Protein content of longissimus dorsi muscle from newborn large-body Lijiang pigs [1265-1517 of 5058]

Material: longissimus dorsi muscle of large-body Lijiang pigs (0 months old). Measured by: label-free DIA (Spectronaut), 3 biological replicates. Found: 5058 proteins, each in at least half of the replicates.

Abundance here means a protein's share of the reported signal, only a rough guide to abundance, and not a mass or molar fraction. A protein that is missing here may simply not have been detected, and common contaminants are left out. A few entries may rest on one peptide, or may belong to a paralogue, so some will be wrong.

SND1, staphylococcal nuclease and tudor domain containing 1	91 ppm
COPS2, COP9 signalosome subunit 2	91 ppm
PRKAA2, 5'-AMP-activated protein kinase catalytic subunit alpha-2	90 ppm
TMED9, transmembrane p24 trafficking protein 9	90 ppm
DLK1, delta like non-canonical Notch ligand 1	90 ppm
MAN1A1, mannosidase alpha class 1A member 1	90 ppm
APEX1, apurinic/apyrimidinic endodeoxyribonuclease 1	90 ppm
ACAD8, acyl-CoA dehydrogenase family member 8	90 ppm
TIMM8A, translocase of inner mitochondrial membrane 8A	90 ppm
MYBBP1A, MYB binding protein 1a	90 ppm
PAEP, Beta-lactoglobulin-1A/1C	90 ppm
KIF5B, kinesin family member 5B	90 ppm
ENSSSCP00000076723.1	90 ppm
SNRPA, small nuclear ribonucleoprotein polypeptide A	90 ppm
ITIH2, inter-alpha-trypsin inhibitor heavy chain 2	89 ppm
RPL26, ribosomal protein L26	89 ppm
NAXD, NAD(P)HX dehydratase	89 ppm
CTBP2, C-terminal binding protein 2	89 ppm
ARPC5, actin related protein 2/3 complex subunit 5	89 ppm
MLH1, mutL homolog 1	89 ppm
MPI, mannose phosphate isomerase	89 ppm
LSM8, LSM8 homolog, U6 small nuclear RNA associated	89 ppm
KARS1, lysyl-tRNA synthetase 1	89 ppm
SEC16A, SEC16 homolog A, endoplasmic reticulum export factor	89 ppm
SPCS2, signal peptidase complex subunit 2	89 ppm
LMOD3, leiomodin 3	88 ppm
ARF6, ADP-ribosylation factor 6	88 ppm
CHCHD2, coiled-coil-helix-coiled-coil-helix domain containing 2	88 ppm
ETF1, eukaryotic translation termination factor 1	88 ppm
UBE2K, ubiquitin conjugating enzyme E2 K	88 ppm
PDXK, pyridoxal kinase	88 ppm
ECI2, enoyl-CoA delta isomerase 2	88 ppm
NIT2, nitrilase family member 2	88 ppm
HSPB7, heat shock protein family B (small) member 7	87 ppm
RNMT, RNA guanine-7 methyltransferase	87 ppm
NANS, N-acetylneuraminate synthase	87 ppm
DDX19A, DEAD-box helicase 19A	87 ppm
SSR3, signal sequence receptor subunit 3	87 ppm
APIP, APAF1 interacting protein	87 ppm
ALPK3, alpha kinase 3	87 ppm
SERHL2, serine hydrolase like 2	87 ppm
PALLD, palladin, cytoskeletal associated protein	87 ppm
DSTN, destrin, actin depolymerizing factor	87 ppm
LMO7, LIM domain 7	87 ppm
ABCA9, ATP binding cassette subfamily A member 9	87 ppm
SLC6A15, solute carrier family 6 member 15	87 ppm
RPS14, ribosomal protein S14	86 ppm
MYBPC2, myosin binding protein C2	86 ppm
ENSSSCP00000029555.3, RBMX like 1	86 ppm
PPP2R2A, Serine/threonine-protein phosphatase 2A 55 kDa regulatory subunit B alpha isoform	86 ppm
LGMN, legumain	86 ppm
ENSSSCP00000057380.1	86 ppm
FHOD1, formin homology 2 domain containing 1	86 ppm
ENSSSCP00000031744.1	86 ppm
ENSSSCP00000067613.1, transmembrane BAX inhibitor motif containing 1	86 ppm
MRPS27, mitochondrial ribosomal protein S27	85 ppm
PSMD6, proteasome 26S subunit, non-ATPase 6	85 ppm
GMPPB, GDP-mannose pyrophosphorylase B	85 ppm
CD151, CD151 molecule	85 ppm
SEC22B, SEC22 homolog B, vesicle trafficking protein	85 ppm
UTRN, utrophin	85 ppm
ENSSSCP00000074945.1	85 ppm
HP1BP3, heterochromatin protein 1 binding protein 3	85 ppm
SSB, small RNA binding exonuclease protection factor La	85 ppm
EIF4G2, eukaryotic translation initiation factor 4 gamma 2	85 ppm
ENSSSCP00000067114.2, profilin 2	85 ppm
ADSL, adenylosuccinate lyase	85 ppm
DCPS, m7GpppX diphosphatase	85 ppm
DR1, down-regulator of transcription 1	85 ppm
GNB2, G protein subunit beta 2	85 ppm
XPO1, exportin 1	85 ppm
CLIC4, chloride intracellular channel 4	84 ppm
PPP4R4, protein phosphatase 4 regulatory subunit 4	84 ppm
CUL5, cullin 5	84 ppm
GET3, guided entry of tail-anchored proteins factor 3, ATPase	84 ppm
TTLL12, tubulin tyrosine ligase like 12	84 ppm
UBAC1, UBA domain containing 1	84 ppm
PEPD, peptidase D	84 ppm
CTBP1, C-terminal binding protein 1	84 ppm
ALDH16A1, aldehyde dehydrogenase 16 family member A1	84 ppm
FKBP10, FKBP prolyl isomerase 10	84 ppm
NUCB1, nucleobindin 1	84 ppm
R3HDM2, R3H domain containing 2	84 ppm
CD93, CD93 molecule	84 ppm
TBCB, tubulin folding cofactor B	83 ppm
CACNG1, Voltage-dependent calcium channel gamma-1 subunit	83 ppm
GLIPR2, GLI pathosis related 2	83 ppm
ZNF207, zinc finger protein 207	83 ppm
RBM20, RNA binding motif protein 20	83 ppm
VBP1, VHL binding protein 1	83 ppm
NEDD8, NEDD8 ubiquitin like modifier	83 ppm
SDHC, Succinate dehydrogenase cytochrome b560 subunit, mitochondrial	83 ppm
CLTA, clathrin light chain A	83 ppm
CAP1, cyclase associated actin cytoskeleton regulatory protein 1	83 ppm
ENSSSCP00000048224.2	83 ppm
PTGES3L, prostaglandin E synthase 3 like	83 ppm
PREP, Prolyl endopeptidase	83 ppm
FAM162A, family with sequence similarity 162 member A	83 ppm
FUCA1, alpha-L-fucosidase 1	83 ppm
ENSA, endosulfine alpha	83 ppm
PGM3, phosphoglucomutase 3	82 ppm
FKBP2, FKBP prolyl isomerase 2	82 ppm
ENSSSCP00000030653.3, RBMX like 1	82 ppm
PSMF1, proteasome inhibitor subunit 1	82 ppm
TOMM22, translocase of outer mitochondrial membrane 22	82 ppm
TRAP1, TNF receptor associated protein 1	82 ppm
SLC25A31, solute carrier family 25 member 31	82 ppm
ENDOD1, endonuclease domain containing 1	82 ppm
RBM14, RNA binding motif protein 14	82 ppm
SRSF6, serine and arginine rich splicing factor 6	82 ppm
SGCB, sarcoglycan beta	82 ppm
MYDGF, myeloid derived growth factor	82 ppm
ENSSSCP00000074830.1	82 ppm
COPA, COPI coat complex subunit alpha	82 ppm
MAPK12, mitogen-activated protein kinase 12	82 ppm
UBE3A, ubiquitin protein ligase E3A	81 ppm
MTPN, myotrophin	81 ppm
YARS1, tyrosyl-tRNA synthetase 1	81 ppm
ENSSSCP00000003205.3, eukaryotic translation initiation factor 3 subunit K	81 ppm
NDUFB1, NADH:ubiquinone oxidoreductase subunit B1	81 ppm
NUP93, nucleoporin 93	81 ppm
NIN, ninein	81 ppm
LIN7C, lin-7 homolog C, crumbs cell polarity complex component	80 ppm
PQBP1, polyglutamine binding protein 1	80 ppm
SLC16A3, solute carrier family 16 member 3	80 ppm
POLR2F, RNA polymerase II, I and III subunit F	80 ppm
OCIAD1, OCIA domain containing 1	80 ppm
HRC, histidine rich calcium binding protein	80 ppm
COG3, component of oligomeric golgi complex 3	80 ppm
SNU13;pep	80 ppm
EIF3H, eukaryotic translation initiation factor 3 subunit H	80 ppm
APEH, acylaminoacyl-peptide hydrolase	80 ppm
CSDE1, cold shock domain containing E1	80 ppm
PRKAG1, protein kinase AMP-activated non-catalytic subunit gamma 1	80 ppm
SLC25A24, solute carrier family 25 member 24	80 ppm
PSMD12, proteasome 26S subunit, non-ATPase 12	80 ppm
TMEM167A, transmembrane protein 167A	80 ppm
NDUFB7, NADH:ubiquinone oxidoreductase subunit B7	80 ppm
GPD1L, glycerol-3-phosphate dehydrogenase 1 like	80 ppm
COQ3, coenzyme Q3, methyltransferase	80 ppm
SERPIND1, serpin family D member 1	80 ppm
QKI, QKI, KH domain containing RNA binding	80 ppm
NARS1, asparaginyl-tRNA synthetase 1	80 ppm
PDIA5, protein disulfide isomerase family A member 5	79 ppm
NASP, nuclear autoantigenic sperm protein	79 ppm
PLGRKT, plasminogen receptor with a C-terminal lysine	79 ppm
AGPAT5, 1-acylglycerol-3-phosphate O-acyltransferase 5	79 ppm
RAP2C, RAP2C, member of RAS onco family	79 ppm
GGCT, gamma-glutamylcyclotransferase	79 ppm
NUDT3, nudix hydrolase 3	79 ppm
LPP, LIM domain containing preferred translocation partner in lipoma	79 ppm
CAPG, capping actin protein, gelsolin like	79 ppm
AKR7A2, aldo-keto reductase family 7 like (gene/pseudogene)	79 ppm
GCDH, glutaryl-CoA dehydrogenase	79 ppm
ENSSSCP00000018556.4	79 ppm
KLHL31, kelch like family member 31	79 ppm
UBE2G1, ubiquitin conjugating enzyme E2 G1	78 ppm
G3BP1, G3BP stress granule assembly factor 1	78 ppm
RCSD1, RCSD domain containing 1	78 ppm
TMEM65, transmembrane protein 65	78 ppm
TRA2B, transformer 2 beta homolog	78 ppm
AP2M1, adaptor related protein complex 2 subunit mu 1	78 ppm
ENSSSCP00000016772.2, pyridoxal phosphate binding protein	78 ppm
AP2S1, adaptor related protein complex 2 subunit sigma 1	78 ppm
PROB1, proline rich basic protein 1	78 ppm
PSMD8, proteasome 26S subunit, non-ATPase 8	78 ppm
FKBP9, FKBP prolyl isomerase 9	78 ppm
AP1B1, adaptor related protein complex 1 subunit beta 1	78 ppm
HARS1, histidyl-tRNA synthetase 1	78 ppm
IGSF1, immunoglobulin superfamily member 1	78 ppm
AKT1S1, AKT1 substrate 1	78 ppm
ATAD1, ATPase family AAA domain containing 1	78 ppm
CLU, clusterin	78 ppm
DYNC1LI2, dynein cytoplasmic 1 light intermediate chain 2	77 ppm
AHSP, alpha hemoglobin stabilizing protein	77 ppm
VARS1, valyl-tRNA synthetase 1	77 ppm
IARS2, isoleucyl-tRNA synthetase 2, mitochondrial	77 ppm
STRN4, striatin 4	77 ppm
TIPRL, TOR signaling pathway regulator	77 ppm
ENSSSCP00000048355.3, FYVE and coiled-coil domain autophagy adaptor 1	77 ppm
PURB, purine rich element binding protein B	77 ppm
AFG3L2, AFG3 like matrix AAA peptidase subunit 2	77 ppm
ALDH1L2, aldehyde dehydrogenase 1 family member L2	77 ppm
HK1, hexokinase 1	76 ppm
TMEM201, transmembrane protein 201	76 ppm
APOB, apolipoprotein B	76 ppm
ENSSSCP00000036365.1	76 ppm
COPB2, COPI coat complex subunit beta 2	76 ppm
XPNPEP1, X-prolyl aminopeptidase 1	76 ppm
IAH1, isoamyl acetate hydrolyzing esterase 1 (putative)	76 ppm
PRPS1, phosphoribosyl pyrophosphate synthetase 1	76 ppm
CCDC87, coiled-coil domain containing 87	76 ppm
CAMK2G, calcium/calmodulin dependent protein kinase II gamma	76 ppm
ESYT1, extended synaptotagmin 1	76 ppm
ENSSSCP00000078935.1	75 ppm
MAPRE1, microtubule associated protein RP/EB family member 1	75 ppm
COX7A2L, cytochrome c oxidase subunit 7A2 like	75 ppm
ENSSSCP00000047792.1, splicing factor 3b subunit 1	75 ppm
MT-CO1, Cytochrome c oxidase subunit 1	75 ppm
CRIP2, cysteine rich protein 2	75 ppm
SCCPDH	75 ppm
LAMTOR3, late endosomal/lysosomal adaptor, MAPK and MTOR activator 3	75 ppm
CARHSP1, calcium regulated heat stable protein 1	75 ppm
SSR1, signal sequence receptor subunit 1	75 ppm
QARS1, glutaminyl-tRNA synthetase 1	75 ppm
LETM1, leucine zipper and EF-hand containing transmembrane protein 1	75 ppm
CAPN3, calpain 3	75 ppm
ENSSSCP00000027234.2	75 ppm
LRRC57, leucine rich repeat containing 57	75 ppm
ENSSSCP00000002001.2	75 ppm
TARS1, threonyl-tRNA synthetase 1	75 ppm
MFAP2, microfibril associated protein 2	74 ppm
SNX1, sorting nexin 1	74 ppm
NRBP1, nuclear receptor binding protein 1	74 ppm
ENSSSCP00000048496.1	74 ppm
RCC1, regulator of chromosome condensation 1	74 ppm
MRPL40, mitochondrial ribosomal protein L40	74 ppm
GAA, alpha glucosidase	74 ppm
LRRC47, leucine rich repeat containing 47	74 ppm
ENSSSCP00000027325.2	74 ppm
GBE1, 1,4-alpha-glucan branching enzyme 1	74 ppm
CCAR2, cell cycle and apoptosis regulator 2	74 ppm
SERPING1, serpin family G member 1	74 ppm
ENSSSCP00000031968.1	73 ppm
ENSSSCP00000027892.3, pterin-4 alpha-carbinolamine dehydratase 2	73 ppm
SRI, sorcin	73 ppm
AFDN, afadin, adherens junction formation factor	73 ppm
PXN, paxillin	73 ppm
HUWE1, HECT, UBA and WWE domain containing E3 ubiquitin protein ligase 1	73 ppm
AKAP1, A-kinase anchoring protein 1	73 ppm
SURF4, surfeit 4	73 ppm
CLIP1, CAP-Gly domain containing linker protein 1	73 ppm
BACH2, BTB domain and CNC homolog 2	72 ppm
RPS27L, ribosomal protein S27 like	72 ppm
TPP2, tripeptidyl peptidase 2	72 ppm
LTBP4, latent transforming growth factor beta binding protein 4	72 ppm
SH3GLB1, SH3 domain containing GRB2 like, endophilin B1	72 ppm
OPA1, OPA1 mitochondrial dynamin like GTPase	72 ppm
COL11A1, collagen type XI alpha 1 chain	72 ppm
RMDN1, regulator of microtubule dynamics 1	72 ppm
PRKCSH, protein kinase C substrate 80K-H	72 ppm
DDX6, DEAD-box helicase 6	72 ppm
VTA1, vesicle trafficking 1	72 ppm
MSRB3, methionine sulfoxide reductase B3	72 ppm
UBQLN1, ubiquilin 1	72 ppm
RTCA, RNA 3'-terminal phosphate cyclase	72 ppm
NAGK, N-acetylglucosamine kinase	72 ppm
ADRM1, ADRM1 26S proteasome ubiquitin receptor	71 ppm
EPHX1, epoxide hydrolase 1	71 ppm
DZIP3, DAZ interacting zinc finger protein 3	71 ppm
SEPTIN9, septin 9	71 ppm
MDP1, magnesium dependent phosphatase 1	71 ppm
NIBAN2, niban apoptosis regulator 2	71 ppm